# Rattus norvegicus Folate receptor beta (Folr2) [D4A4S5]

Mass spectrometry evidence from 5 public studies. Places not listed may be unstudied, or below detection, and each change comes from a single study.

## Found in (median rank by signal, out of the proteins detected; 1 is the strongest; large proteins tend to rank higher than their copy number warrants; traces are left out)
urine	no. 350 of 1900 (1 study)
biotube graft	no. 420 of 1600 (1 study)
heart	no. 3600 of 5500 (2 studies, 2500 to 4600)

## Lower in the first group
angiotumoroid (tumor cells plus microvascular fragments) vs microvascular fragment spheroid [angiotumoroids of primary rat breast tumor cells co-cultured with adipose-derived microvascular fragments in low-attachment culture vs spheroids of rat adipose-derived microvascular fragments grown in low-attachment culture]: quantified only in MVF spheroid (n=4)